## Rap1a immunity protein domain-containing protein (ZMO1660) in Zymomonas mobilis

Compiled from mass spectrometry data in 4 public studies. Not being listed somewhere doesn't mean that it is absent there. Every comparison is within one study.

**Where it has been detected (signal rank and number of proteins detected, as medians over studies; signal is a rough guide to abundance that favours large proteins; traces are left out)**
- cultured cells; no. 940 of 1600 (1 study)

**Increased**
- Zymomonas mobilis ZM4 cells grown in rich medium with glucose | aerobic vs anaerobic growth, rich medium, stationary phase | 1.5-fold (n=3)
- Zymomonas mobilis ZM4 cultures grown anaerobically | 0.15 M isobutanol vs untreated minimal medium | 2.2-fold (n=4)

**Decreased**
- anaerobic minimal-medium cultures of Zymomonas mobilis ZM4 grown on glucose | 6 h vs first sample during ammonium-limited shift to N2 fixation | 2.1-fold (n=3)